RRP1B – Ribosomal RNA processing 1B, Bos taurus

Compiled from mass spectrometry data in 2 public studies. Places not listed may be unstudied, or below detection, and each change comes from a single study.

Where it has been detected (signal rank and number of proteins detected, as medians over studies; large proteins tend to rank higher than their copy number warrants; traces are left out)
  MDBK cells; rank 1800 of 3100 (1 study)
  MDBK cells (Bos taurus with Caprine alphaherpesvirus 1); rank 1900 of 3100 (1 study)

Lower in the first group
  conventional differentiation medium vs undifferentiated myoblasts in myoblast medium — primary bovine myoblast lines derived from skeletal muscle and expanded in culture — 1.5-fold (n=2)